**PLEOSDRAFT_154709, NAD(P)-binding protein in Pleurotus ostreatus**

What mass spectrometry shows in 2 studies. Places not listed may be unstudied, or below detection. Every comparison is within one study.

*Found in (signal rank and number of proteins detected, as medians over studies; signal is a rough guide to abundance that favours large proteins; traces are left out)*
cultured cells — #1700 of 3500 (2 studies, 1700 to 1800)

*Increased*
Pleurotus ostreatus mycelium grown in submerged culture | xylose only vs glucose only as carbon source | 1.7× (n=2)
Pleurotus ostreatus mycelium grown in submerged culture | 30% glucose/70% xylose vs glucose only as carbon source | 1.6× (n=2)